# Chro, Chromator, isoform A in Drosophila melanogaster

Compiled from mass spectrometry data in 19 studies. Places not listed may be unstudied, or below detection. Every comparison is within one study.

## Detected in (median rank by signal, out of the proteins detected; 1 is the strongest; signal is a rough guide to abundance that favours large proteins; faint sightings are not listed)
* head | #1300 of 5300 (3 studies, 1000 to 1500)
* female reproductive tract | #710 of 1700 (1 study)
* S2 cells (Drosophila melanogaster with Cricket paralysis virus) | #700 of 1400 (1 study)
* S2 cells | #700 of 1400 (1 study)
* S2R+ cells | #1300 of 4200 (1 study)
* flight muscle | #1200 of 2200 (1 study)
* prepupa | #2100 of 6900 (1 study)
* whole body | #2000 of 4900 (2 studies, 1800 to 2300)
* larva | #2600 of 5100 (2 studies, 2400 to 2900)
* testis | #3800 of 5700 (1 study)

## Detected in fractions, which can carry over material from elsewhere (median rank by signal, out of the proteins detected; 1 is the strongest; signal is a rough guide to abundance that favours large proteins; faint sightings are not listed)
* Kc167 cells, nucleus | #68 of 3600 (1 study)
* embryo, nuclear matrix | #81 of 1300 (1 study)
* embryo, nucleus | #290 of 3600 (1 study)
* L2-4 cells, final pellet | #740 of 3300 (1 study)

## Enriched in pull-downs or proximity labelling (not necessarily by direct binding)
* anti-protein A pull-downs from cryo-milled Drosophila melanogaster embryos; NTAP-Ph pull-down vs mock pull-down: 2.6-fold (n=3)
* NeutrAvidin pull-downs of biotinylated proteins from fat body of Drosophila melanogaster larvae 6 h after wing imaginal disc ablation; cytosolic V5-TurboID vs lacZ without TurboID: quantified only in cytosolic V5-TurboID (n=3)
* NeutrAvidin pull-downs of biotinylated proteins from fat body of non-ablated Drosophila melanogaster larvae, sampled at the 0 h time point; cytosolic V5-TurboID vs lacZ without TurboID: quantified only in cytosolic V5-TurboID (n=3)
* nuclear extracts of Drosophila S2 cells; hangover-FLAG anti-FLAG IP vs untagged control anti-FLAG IP: 28-fold (n=3)
* nuclear extracts of Drosophila S2 cells; hangover-GFP anti-GFP IP vs untagged control anti-GFP IP: 19-fold (n=3)

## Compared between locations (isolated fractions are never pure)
* Drosophila melanogaster; jump muscle vs flight muscle: 1.7-fold higher (n=2)